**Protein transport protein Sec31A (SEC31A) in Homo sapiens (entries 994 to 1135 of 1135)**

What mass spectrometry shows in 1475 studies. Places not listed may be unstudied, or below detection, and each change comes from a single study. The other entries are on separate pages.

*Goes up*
  urea-soluble insoluble fraction of human HEK293 cells transfected with huntingtin exon 1 constructs | Httex1 72Q-GFP vs GFP alone | 19-fold (n=3)
  human HT-29 colorectal adenocarcinoma cells | 25 µM mitragynine (24 h) vs DMSO vehicle | 1.8-fold (n=5)
  human hTERT RPE-1 retinal pigment epithelial cells | ionizing radiation-induced senescence vs proliferating cells | 1.7-fold (n=4)
  induced hepatocytes differentiated from human iPSCs in culture vs human induced pluripotent stem cells | induced hepatocytes vs iPSCs, both control | 2.9-fold (n=5)
  H9 human embryonic stem cells differentiating into induced neurons by NGN2 induction | day 2 vs day 0 of neuronal differentiation | 1.3-fold (n=2)
  H9 human embryonic stem cells differentiating into induced neurons by NGN2 induction | day 4 vs day 0 of neuronal differentiation | 1.4-fold (n=2)
  H9 human embryonic stem cells differentiating into induced neurons by NGN2 induction | day 8 vs day 0 of neuronal differentiation | 1.4-fold (n=2)
  H9 human embryonic stem cells differentiating into induced neurons by NGN2 induction | day 10 vs day 0 of neuronal differentiation | 1.4-fold (n=2)
  H9 human embryonic stem cells differentiating into induced neurons by NGN2 induction | day 12 vs day 0 of neuronal differentiation | 1.5-fold (n=2)
  human iPSC-derived cells carrying doxycycline-inducible NGN2, cultured feeder-free | day 7 of neuronal induction vs undifferentiated iPSCs | 1.9-fold (n=3)
  human iPSC-derived cells carrying doxycycline-inducible NGN2, cultured feeder-free | day 14 of neuronal induction vs undifferentiated iPSCs | 1.7-fold (n=3)
  human iPSC-derived endothelial cells vs human induced pluripotent stem cells | iPSC-derived endothelial cells (day 21) vs undifferentiated iPSCs | 4.8-fold (n=3)
  human induced pluripotent stem cells differentiated into keratinocytes in culture | day 17 of differentiation vs day 0 | 2.6-fold (n=5)
  human NGN3-inducible iPSC-derived neurons (NGN3m line) differentiated in culture | day 3 vs day 0 of doxycycline-induced NGN3 differentiation | 1.9-fold (n=3)
  human Ff-I01 iPSCs differentiated into hepatocyte-like cells in 2D culture | day 4 of differentiation vs day 0 iPSCs | 1.4-fold (n=2)
  human Ff-I01 iPSCs differentiated into hepatocyte-like cells in 2D culture | day 13 of differentiation vs day 0 iPSCs | 1.5-fold (n=3)
  human Ff-I01 iPSCs differentiated into hepatocyte-like cells in 2D culture | day 21 of differentiation vs day 0 iPSCs | 2.4-fold (n=3)
  human jejunal enteroids derived from adult stem cells | basal-out suspension culture vs Matrigel culture, both in differentiation medium for 6 days | 1.6-fold (n=4)
  human jejunal enteroids derived from adult stem cells | apical-out suspension culture vs Matrigel culture, both in differentiation medium for 6 days | 2.4-fold (n=4)
  lysosomes isolated by Lyso-IP from human K562 CRISPRi cells (total lysosomal extract) | MYLIP knockdown vs non-targeting control | 1.6-fold (n=3)
  lysosomes isolated by Lyso-IP from human K562 CRISPRi cells (total lysosomal extract) | ATP6V1E1 knockdown vs non-targeting control | 1.5-fold (n=3)
  human LNCaP cells grown in charcoal-stripped serum medium | 10 nM R1881 vs ethanol vehicle | 1.9-fold (n=3)
  human MCF10A cells | TGF-β1 (10 days) vs untreated | 2.1-fold (n=2)
  human MDA-MB-231 breast cancer cells | palbociclib (7 days) vs DMSO, in serum-containing medium | 1.8-fold (n=2)
  human MDA-MB-231 breast cancer cells | palbociclib (7 days) vs DMSO, serum-free medium for the last 24 h | 1.9-fold (n=3)
  serum-free culture medium of human MDA-MB-231 breast cancer cells | palbociclib (7 days) vs DMSO | 1.6-fold (n=3)
  human MDA-MB-435 cells | CPYPP (10 µM, 24 h) vs untreated | 1.7-fold (n=2)
  human MHH-ES-1 Ewing sarcoma cells with doxycycline-inducible EWSR1-FLI1 shRNA | doxycycline-induced EWSR1-FLI1 knockdown vs untreated | 1.8-fold (n=3)
  human OMM2.5 uveal melanoma cells expressing Cas9 with a doxycycline-inducible CDS2 sgRNA | doxycycline-induced CDS2 knockout vs DMSO vehicle | 1.4-fold (n=3)
  human pancreatic ductal adenocarcinoma cells | JWJ-01-306 (5 days) vs DMSO | 1.9-fold (n=3)
  human pancreatic ductal adenocarcinoma cells | sotorasib plus JWJ-01-306 vs sotorasib alone (5 days) | 1.6-fold (n=3)
  human PC3 prostate cancer cells vs human RWPE-1 benign prostate epithelial cells | PC3 prostate cancer cells vs benign RWPE-1 cells, both in MEM | 1.6-fold (n=3)
  human RPE1 cells arrested in G1 with palbociclib | palbociclib 6 days vs 2 days | 1.3-fold (n=3)
  human RPE1 cells arrested in G1 with palbociclib | palbociclib alone (enlarged) vs palbociclib plus Torin1 for 6 days | 1.5-fold (n=3)
  culture supernatant of human U937 cells | TNF plus Smac mimetic plus IDN-6556 (7 h) vs untreated | 1.9-fold (n=4)

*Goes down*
  extracellular vesicles isolated from human amniotic fluid | term vs second trimester gestation | 1.6-fold (n=6)
  primary human brain astrocytes cultured from healthy cortical tissue | HIV-1 and SARS-CoV-2 co-infection vs mock | 1.5-fold (n=3)
  human DLD-1 colorectal cancer cells | WEHI-092 (10 µM, 6 h) vs DMSO | quantified only in DMSO 6 h (n=5)
  human DLD-1 colorectal adenocarcinoma cells | WEHI-092 (6 h) vs DMSO | quantified only in control 6 h (n=5)
  microdissected parenchymal regions of pancreas from pancreatic ductal adenocarcinoma patients | neoplastic parenchyma vs histologically healthy acinar parenchyma | 2-fold (n=9)
  human HEK293T cells | DMAC1 knockout vs wild type | quantified only in wild type (n=3)
  hepatic progenitor cells (day 9 of differentiation) derived from human embryonic stem cells | HNF4A DNA-binding domain deletion vs wild type, at day 9 | 1.8-fold (n=4)
  hepatic progenitor cells (day 9 of differentiation) derived from human embryonic stem cells | HNF4A SUMO consensus motif mutant (K365R, D367A) vs wild type, at day 9 | 1.5-fold (n=4)
  human HFF-1 foreskin fibroblasts | HCMV infection (72 h) vs mock, in wild-type cells | 1.6-fold (n=4)
  human HMC3 microglial cells | narciclasine (24 h) vs DMSO | 1.5-fold (n=3)
  human induced pluripotent stem cells 201B7 vs human dermal fibroblasts HDF1388 in culture | iPSC 201B7 vs parental dermal fibroblasts | 1.8-fold (n=3)
  human Ff-I01 iPSCs differentiated into hepatocyte-like cells in 2D culture | day 7 of differentiation vs day 0 iPSCs | 1.4-fold (n=3)
  human K029A melanoma cells | chronic BRAF-inhibitor resistant vs parental, both DMSO-treated | 1.3-fold (n=3)
  CD14+ monocytes purified from human peripheral blood and cultured 4 h in RPMI with 5% FCS | LPS (100 ng/ml, 4 h) vs unstimulated | 1.6-fold (n=5)
  formalin-fixed paraffin-embedded pancreas tissue from people | acinar cell carcinoma vs normal | 1.8-fold (n=9)
  formalin-fixed paraffin-embedded pancreas tissue from people | pancreatoblastoma vs normal | 2.5-fold (n=9)
  formalin-fixed paraffin-embedded pancreas tissue from people | pancreatic ductal adenocarcinoma vs normal | 2-fold (n=9)
  human PaTu-8902 pancreatic cancer cells | 500 nM brequinar (7 days) vs DMSO | 1.4-fold (n=3)
  patient-derived SU-DIPGXIII diffuse midline glioma cells | FB23-2 (8 µM, 24 h) vs DMSO | 1.6-fold (n=3)

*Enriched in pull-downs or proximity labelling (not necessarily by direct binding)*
  neutravidin pull-downs of biotinylated proteins from human adipocytes differentiated in culture from adipose-derived progenitor cells | PLIN1-APEX2 labeling vs negative control without H2O2, both with forskolin | quantified only in PLIN1 Fsk (n=3)
  human cerebrospinal fluid peptides in the flow-through of mixed-mode anion exchange glycopeptide enrichment | nanoparticle set A enrichment vs no nanoparticles | quantified only in Nanoparticle A (n=2)
  human cerebrospinal fluid peptides in the flow-through of mixed-mode anion exchange glycopeptide enrichment | nanoparticle set B enrichment vs no nanoparticles | quantified only in Nanoparticle B (n=2)
  streptavidin pull-downs of biotinylated proteins from human cells expressing APEX constructs | APEX-KCNK3 pull-down vs YFP or empty-vector control | quantified only in APEX-KCNK3 (n=3)
  streptavidin pull-downs of biotinylated proteins from fixed human cultured cells | 45S rRNA FISH+ labeling vs control | 2.3-fold (n=3)
  anti-Strep pull-downs from human HEK293 Flp-In T-REx cells inducibly expressing SH-tagged bait | SH-SZT2 pull-down (starved) vs SH-GFP pull-down | quantified only in SZT2 starved (n=6)
  streptavidin pull-downs of probe-labelled HEK293 cell lysate | alkyne probe ABP816 pull-down vs DMSO | 2.2-fold (n=3)
  streptavidin pull-downs of probe-labelled HEK293 cell lysate | alkyne probe ABP865 pull-down vs DMSO | 5.6-fold (n=3)
  anti-HA immunoprecipitates from human HEK293 Flp-In T-REx FAM136A knockout cells grown on glucose | HA-CCDC127 pull-down vs mock, both in FAM136A knockout cells | quantified only in HA-CCDC127 (n=4)
  GlcNAz click-chemistry pull-downs from human HEK293T cells | GlcNAz labeling vs no GlcNAz | 12-fold (n=3)
  human 293T cells expressing APEX2 alone or APEX2-tagged ER exit site components | APEX2-SEC12 vs APEX2 alone, in parental cells | 16-fold (n=4)
  human 293T cells expressing APEX2 alone or APEX2-tagged ER exit site components | APEX2-SEC13 vs APEX2 alone, in parental cells | 28-fold (n=4)
  human 293T cells expressing APEX2 alone or APEX2-tagged ER exit site components | APEX2-SEC23B vs APEX2 alone, in parental cells | 100-fold (n=4)
  human 293T cells expressing APEX2 alone or APEX2-tagged ER exit site components | APEX2-SEC24A vs APEX2 alone, in parental cells | 68-fold (n=4); this study has 8 more such comparisons
  streptavidin pull-downs of biotinylated proteins from human HEK293T cells | APEX2-HspB2 with equimolar HspB3 vs APEX2-NLS control | 3.6-fold (n=2)
  streptavidin pull-downs of APEX2-labelled proteins from human HEK293T cells expressing APEX2 fusion constructs | wild-type ZFP36L1-APEX2 pull-down vs GFP-APEX2 control | 2.1-fold (n=3)
  streptavidin pull-downs from methanol-fixed human HEK293T cells expressing profilin 1 variants, labelled in trans with antibody-APEX2 | SunTag-tagged PFN1 C71G vs untagged PFN1 C71G | 2.7-fold (n=3)
  streptavidin pull-downs from methanol-fixed human HEK293T cells expressing profilin 1 variants, labelled in trans with antibody-APEX2 | SunTag-tagged PFN1 M114T vs untagged PFN1 M114T | 2.5-fold (n=3)
  anti-FLAG pull-downs from human HEK293T cells | NUDT5-3xFlag pull-down vs untagged control pull-down | 3.2-fold (n=3, technical repeats)
  anti-FLAG pull-downs from human HEK293T cells | NUDT5 Y74F-3xFlag pull-down vs untagged control pull-down | 2.2-fold (n=3, technical repeats)
  streptavidin pull-downs from human HEK293 T-REx cells expressing BirA*-FLAG fusions, induced with tetracycline and treated with biotin | EPHA2-BirA*-FLAG BioID vs YFP-BirA*-FLAG control | 6.1-fold (n=3)
  anti-p53 (DO1) RIME pull-downs from nuclei of human HepG2 cells | p53 pull-down vs IgG control, in starvation medium | 5-fold (n=3)
  streptavidin BioID pull-downs from human LX-2 hepatic stellate cells | BirA-TAZ pull-down vs BirA empty | quantified only in BirA-TAZ (n=3)
  streptavidin pull-downs from human MCF-7 SCYL1 knockout cells expressing BirA fusion proteins | SCYL1(WT)-BirA vs BirA only | 2.4-fold (n=12)
  streptavidin pull-downs of biotinylated proteins from human MRC-5/hTERT lung fibroblasts expressing TurboID fusions | IFNAR1-TurboID vs Lyn11-GFP-TurboID, both with IFN-α2 for 20 min | quantified only in IFNAR1 20 min (n=3)
  streptavidin pull-downs of biotinylated proteins from human MRC-5/hTERT lung fibroblasts expressing TurboID fusions | IFNAR1-TurboID vs Lyn11-GFP-TurboID, both with IFN-α2 for 60 min | quantified only in IFNAR1 60 min (n=3)
  streptavidin pull-downs of newly synthesized extracellular matrix proteins from human NCI-H358 lung carcinoma cells grown in decellularized rat lung scaffolds | Ac4GalNAz-labelled pull-down vs vehicle (DMSO) pull-down | 3.3-fold (n=3)
  streptavidin pull-downs from a human pancreatic cell line (KP4, Suit-2 or h6c7) expressing BirA* constructs | BirA*-KRasG12V pull-down vs BirA* alone, cells on plastic dishes | 2.7-fold (n=3)

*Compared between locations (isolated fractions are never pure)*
  Homo sapiens | embryonal carcinoma cells vs foreskin fibroblasts | 2-fold lower (n=3)
  Homo sapiens culture medium | CAF secretome vs colorectal cancer cell secretome | 1.4-fold higher (n=9)
  Homo sapiens | cancer-associated fibroblasts vs cancer cell lines | 3.4-fold higher (n=3)
  Homo sapiens cardiac progenitor cells extracellular vesicles | P1 subpopulation vs unfractionated bulk sEVs | 1.6-fold lower (n=4)
  Homo sapiens CD4+ T cells | nucleus vs cytosol, resting cells | 4.1-fold lower (n=3)
  Homo sapiens CD4+ T cells | membrane/organelle fraction vs cytosol, resting cells | 3.4-fold lower (n=3)
  Homo sapiens cultured cells | nucleus vs cytoplasm in mock-infected cells | 25-fold lower (n=4)
  Homo sapiens | cultured fibroblasts vs cultured keratinocytes | 2.6-fold higher (n=5)
  conditioned medium of human DiFi colorectal cancer cells | supermeres vs extracellular vesicle pellet, 3D culture | 9.4-fold lower (n=3)
  Homo sapiens | embryonic stem cells vs foreskin fibroblasts | 2.9-fold lower (n=3)
  Homo sapiens | fibroblasts vs embryonic stem cells | 2-fold higher (n=3)
  laser-capture microdissected formalin-fixed lung tissue from humans | fibroblastic foci vs IPF alveoli | 1.6-fold higher (n=12)
  Homo sapiens | fibroblasts vs iPSCs | 3.2-fold higher (n=3)
  Homo sapiens | foreskin fibroblasts vs H9 embryonic stem cells | 2.3-fold higher (n=3)
  Homo sapiens | foreskin fibroblasts vs HS980 embryonic stem cells | 2.2-fold higher (n=3)
  Homo sapiens foreskin fibroblasts | nuclear vs cytoplasmic fraction, mock-infected | 8.3-fold lower (n=3)
  Homo sapiens | immortalized HCMEC/D3 cells vs primary HBMVEC | 1.6-fold lower (n=3)
  Homo sapiens | HCT116 vs HCT15 cells, both with BSA vehicle | quantified only in HCT116 BSA (n=6)
  Homo sapiens HEK293F cells | nuclear fraction vs cytoplasmic fraction | 2.7-fold higher (n=4)
  human HEK293T cells expressing cleavable epitope-tagged REEP5 | microsomes vs cell lysate | 1.3-fold lower (n=3)
  Homo sapiens | HepG2 cells vs PH5CH hepatocytes | 2.7-fold higher (n=3)
  Homo sapiens | Huh-7 Lunet hepatoma cells vs HEK293 cells | 2.6-fold higher (n=4)
  Homo sapiens | HUVECs vs iPSCs | 4.3-fold higher (n=3)
  Homo sapiens | hiPS cells vs HEK293 cells, both carrying inducible KRAB-dCas9 | 1.7-fold lower (n=3)
  extracellular vesicles from conditioned medium of human Jurkat cells | 30,000 g pellet vs 10,000 g pellet | 1.7-fold lower (n=3)
  extracellular vesicles from conditioned medium of human Jurkat cells | 100,000 g pellet vs 10,000 g pellet | 2.5-fold lower (n=3)
  Homo sapiens | KURAMOCHI vs NIHOVCAR3 cells | 2.2-fold higher (n=6)
  Homo sapiens | KURAMOCHI vs CAOV3 cells | 1.7-fold higher (n=6)
  Homo sapiens | MCF-7 vs HEK293 cells | 1.9-fold higher (n=3)
  extracellular vesicles from human MDA-MB-231 breast cancer cells | MoVes vs small EVs | 3-fold lower (n=3)
  human neural stem cells | nucleus vs whole cell input | 3.8-fold lower (n=4)
  human neural stem cells | nucleus vs cytosol | 4.4-fold lower (n=4)
  Homo sapiens | RKO cells vs iPSCs | 1.8-fold lower (n=3)
  Homo sapiens trophectoderm stem cells | extracellular vesicles vs whole cell lysate | 3-fold lower (n=6)

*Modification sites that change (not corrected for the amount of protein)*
  K460 acetylation (O94979): human HAP1 cells | HDAC3 knockout with catalytically inactive HDAC3 vs wild type | 1.4-fold lower (n=3)
  S1163 phosphorylation (O94979): human RPE1 epithelial cells | DYRK1B-SFB overexpression (doxycycline, 36 h) vs DYRK1B control line | 1.8-fold higher (n=2)
  S1163 phosphorylation (O94979): human RPE-1 retinal pigment epithelial cells | DYRK1A(WT)-SFB overexpression vs parental | 6.8-fold higher (n=4)
  S1163 phosphorylation (O94979): human RPE-1 retinal pigment epithelial cells | kinase-dead DYRK1A(K188R)-SFB vs wild-type DYRK1A-SFB overexpression | 7.8-fold lower (n=4)
  S1163 phosphorylation (O94979): human pluripotent stem cells differentiating into cerebral organoids | 8 days vs 0 min of differentiation | 1.3-fold higher (n=4)
  S527 phosphorylation (O94979): human A549-ACE2 cells | SARS-CoV-2 infection (24 h) vs mock | 1.5-fold higher (n=3)
  S527 phosphorylation (O94979): differentiated human SGBS adipocytes at day 12 | 2 µM rosiglitazone vs solvent control | 2.4-fold higher (n=4)
  S527 phosphorylation (O94979): human pluripotent stem cells differentiating into cerebral organoids | 4 days vs 0 min of differentiation | 1.4-fold higher (n=4)
  S527 phosphorylation (O94979): human pluripotent stem cells differentiating into cerebral organoids | 8 days vs 0 min of differentiation | 1.5-fold higher (n=4)
  S527 phosphorylation (O94979): human T24 bladder cancer cells | hypoxia and glucose deprivation vs normoxia and glucose-replete | 1.6-fold higher (n=3)
  S532 phosphorylation (O94979): human A549-ACE2 cells | SARS-CoV-2 infection (24 h) vs mock | 3.7-fold higher (n=3)
  S532 phosphorylation (O94979): human foreskin fibroblast HFF-1 cells | monkeypox virus infection (24 h) vs mock | quantified only in MPXV 24 h (n=5)
  S532 phosphorylation (O94979): human OVCAR5 ovarian cancer cells | cisplatin for 24 h vs untreated, V5-CT45 cells | 3.3-fold higher (n=4)
  S532 phosphorylation (O94979): differentiated human SGBS adipocytes at day 12 | 2 µM rosiglitazone vs solvent control | 3.1-fold higher (n=4)
  S532 phosphorylation (O94979): differentiated human SGBS adipocytes at day 12 vs human SGBS preadipocytes | differentiated adipocytes (solvent) vs preadipocytes | 2.3-fold lower (n=4)
  S532 phosphorylation (O94979): human U251 glioblastoma cells | 10 µM L41 (72 h) vs untreated | 1.6-fold lower (n=4)
  S799 phosphorylation (O94979): human 59M ovarian cancer cells | CT45 siRNA vs control siRNA, untreated | 1.7-fold lower (n=4)
  S799 phosphorylation (O94979): human 59M ovarian cancer cells | CT45 siRNA vs control siRNA, carboplatin | 2.6-fold lower (n=4)
  S799 phosphorylation (O94979): human Jurkat T cells | activation for 6 h vs unstimulated | 3.1-fold lower (n=3)
  S799 phosphorylation (O94979): human OVCAR5 ovarian cancer cells | cisplatin for 24 h vs untreated, V5-CT45 cells | 1.7-fold lower (n=4)
  S799 phosphorylation (O94979): human PANC-1 pancreatic carcinoma cells | vvDD-IL2 vaccinia virus infection vs mock | 1.5-fold lower (n=4)
  S799 phosphorylation (O94979): human retinal pigment epithelial cells | okadaic acid vs untreated | 1.3-fold lower (n=3)
  S799 phosphorylation (O94979): human RPE-1 retinal pigment epithelial cells | DYRK1A(WT)-SFB overexpression vs parental | 1.8-fold higher (n=4)
  S799 phosphorylation (O94979): human RPE-1 retinal pigment epithelial cells | kinase-dead DYRK1A(K188R)-SFB vs wild-type DYRK1A-SFB overexpression | 1.6-fold lower (n=4)
  S799 phosphorylation (O94979): human pluripotent stem cells differentiating into cerebral organoids | 8 days vs 0 min of differentiation | 1.3-fold higher (n=4)
  S799 phosphorylation (O94979): human SW837 colorectal cancer cells | MRTX1257 (72 h) vs DMSO | 1.4-fold higher (n=4)